== Flavobacterium johnsoniae Predicted collagenase (Porphyromonas type) MEROPS family U32 (Fjoh_0903) ==

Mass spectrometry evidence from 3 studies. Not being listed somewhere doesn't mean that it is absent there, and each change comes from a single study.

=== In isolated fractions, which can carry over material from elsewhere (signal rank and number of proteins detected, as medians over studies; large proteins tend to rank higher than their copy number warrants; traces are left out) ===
cultured cells, soluble fraction; rank 260 of 2400 (1 study)
cultured cells, outer membrane; rank 440 of 1800 (1 study)
cultured cells, membranes; rank 460 of 1800 (1 study)

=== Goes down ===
membranes of Flavobacterium johnsoniae UW101 bamA depletion strain grown in CYE medium; BamA depletion (aTC removed 6 h) vs BamA induced (with aTC): 2.8× (n=3)